## Cer 18:1;O2/22:6

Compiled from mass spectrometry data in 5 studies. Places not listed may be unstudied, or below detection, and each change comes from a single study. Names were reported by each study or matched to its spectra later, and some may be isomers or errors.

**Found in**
esophagus (Homo sapiens); 1 study
T3M4 cells (Homo sapiens); 1 study
blood serum (Mus musculus); 1 study
liver (Mus musculus); 1 study
liver tumor (Mus musculus); 1 study

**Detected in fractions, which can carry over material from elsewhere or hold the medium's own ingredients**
SH-SY5Y cells, endolysosomes (Homo sapiens); 1 study

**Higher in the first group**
high-fat diet vs chow diet, both with plain water, in serum of adult male C57BL/6 mice: 2.3-fold (n=11)
tumor vs adjacent liver, high fat diet with diethylnitrosamine, in hepatocellular carcinoma tumor tissue of adult male C57BL/6N mice vs liver of adult male C57BL/6N mice: 3.2-fold (n=4)